## Mus musculus CD83 antigen (Cd83)

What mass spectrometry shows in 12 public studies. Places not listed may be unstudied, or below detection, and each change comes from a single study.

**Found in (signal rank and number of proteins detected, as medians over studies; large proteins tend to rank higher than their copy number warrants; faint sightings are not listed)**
cerebrospinal fluid | rank 550 of 1900 (4 studies, 480 to 790)
activated B cells | rank 4200 of 7800 (2 studies, 3100 to 5300)
CD8+ T cells | rank 5100 of 7900 (1 study)
CD4+ T cells | rank 4800 of 7100 (1 study)

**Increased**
LPS + IL-4 stimulation vs naive — primary B cells from mouse lymph nodes, activated in culture — quantified only in LPS + IL-4 (n=3)
activated vs naive — primary B cells from mouse lymph nodes — 120-fold (n=3)
CD3/CD28 stimulation for 48 h vs not stimulated, Foxk1 knockout — CD8+ T cells from wild-type mice — quantified only in KO 48 h (n=4)
fluvastatin pre-treatment vs none, both LPS + IL-4 in normal medium — splenic B cells from adult C57BL/6J mice — 1.5-fold (n=4)
fluvastatin pre-treatment vs none, both LPS + IL-4 in cholesterol-free medium — splenic B cells from adult C57BL/6J mice — 2.2-fold (n=4)

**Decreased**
MYCi361 vs untreated, both activated — primary B cells from mouse lymph nodes — 1.8-fold (n=3)
TLR9 ligand added vs none, in Rock1 knockout B cells stimulated with anti-IgM and anti-CD40 — splenic CD23+ B cells from mice, purified and stimulated in vitro — 1.3-fold (n=4)
FOXK1 overexpression vs empty vector, both activated with CD3/CD28 for 24 h — primary CD4+ T cells from mice transduced with a Foxk1 vector vs primary CD4+ T cells from mice transduced with an empty vector — 1.6-fold (n=4)
FOXK1 overexpression vs empty vector, both activated with CD3/CD28 for 48 h — primary CD4+ T cells from mice transduced with a Foxk1 vector vs primary CD4+ T cells from mice transduced with an empty vector — 2.1-fold (n=4)

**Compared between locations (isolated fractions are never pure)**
cTECs vs mTECs — Mus musculus — 3.6-fold higher (n=3)